== CELE_D2030.2 (ATP-dependent Clp protease ATP-binding subunit clpX-like, mitochondrial), Caenorhabditis elegans ==

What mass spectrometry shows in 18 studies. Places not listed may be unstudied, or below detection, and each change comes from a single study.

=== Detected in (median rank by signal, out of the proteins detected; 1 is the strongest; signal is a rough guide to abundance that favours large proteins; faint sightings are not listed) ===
- dauer larva; no. 440 of 3100 (1 study)
- young adult; no. 1100 of 5200 (2 studies, 870 to 1400)
- intestine; no. 1100 of 1800 (1 study)
- whole animal; no. 1900 of 5000 (3 studies, 1600 to 2500)
- whole organism; no. 1700 of 4100 (6 studies, 960 to 2300)
- whole body; no. 2500 of 5100 (3 studies, 2500 to 3000)

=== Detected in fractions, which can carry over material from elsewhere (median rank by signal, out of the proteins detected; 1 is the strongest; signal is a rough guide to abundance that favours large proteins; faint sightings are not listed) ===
- whole animal, insoluble fraction; no. 1100 of 3900 (1 study)

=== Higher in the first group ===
- whole adult C. elegans worms; daf-2(e1370) vs wild type, both at day 15 of adulthood: quantified only in daf-2 day 15 (n=4)
- 1-day-old adult Caenorhabditis elegans sek-1 mutant worms; cisplatin (300 ug/ml, 6 h) vs untreated, in sek-1 mutants: 1.4× (n=4)

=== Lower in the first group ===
- insoluble protein aggregates from Caenorhabditis elegans; day 6 vs day 0, wild type: 2.1× (n=3)
- soluble fraction of lysate from non-synchronized hsp-17 deletion Caenorhabditis elegans heated at 37 °C; added Sip1 vs no added chaperone: 3× (n=4)
- insoluble fraction of lysate from non-synchronized hsp-17 deletion Caenorhabditis elegans heated at 37 °C; added Sip1 vs no added chaperone: 1.7× (n=4)
- whole adult C. elegans worms; day 5 vs day 1 of adulthood, wild type: 1.6× (n=4)
- whole adult C. elegans worms; day 15 vs day 1 of adulthood, wild type: quantified only in WT day 1 (n=4)

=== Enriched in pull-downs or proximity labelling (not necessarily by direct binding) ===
- GFP-Trap pull-downs from Caenorhabditis elegans; GCN-1 pull-down vs N2 control: quantified only in GCN-1 IP (n=3)
- antiserum co-immunoprecipitations from lysate of mixed-stage Caenorhabditis elegans worms; Sip1 pull-down vs pre-immune serum control, at 20 °C: 2.1× (n=3)
- antiserum co-immunoprecipitations from lysate of mixed-stage Caenorhabditis elegans worms; Hsp16.2 pull-down vs pre-immune serum control, at 20 °C: 2.5× (n=3)

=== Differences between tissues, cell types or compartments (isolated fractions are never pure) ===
- Caenorhabditis elegans; gonad vs intestine, tissue pooled from five worms: 2.8× lower (n=4)
- Caenorhabditis elegans; gonad vs intestine: 7.8× lower (n=3)